# CDC48 AAA family ATPase in Candida albicans

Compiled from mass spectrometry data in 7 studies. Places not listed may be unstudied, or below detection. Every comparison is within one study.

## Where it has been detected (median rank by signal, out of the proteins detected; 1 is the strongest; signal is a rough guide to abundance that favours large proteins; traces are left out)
- cultured cells [no. 85 of 3400 (4 studies, 28 to 200)]
- bone marrow-derived macrophages (Mus musculus with Candida albicans) [no. 480 of 9300 (1 study)]

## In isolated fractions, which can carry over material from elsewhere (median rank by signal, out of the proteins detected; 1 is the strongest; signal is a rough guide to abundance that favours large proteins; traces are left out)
- biofilm, extracellular vesicles [no. 7 of 400 (1 study)]
- cultured cells, mitochondria [no. 300 of 2000 (1 study)]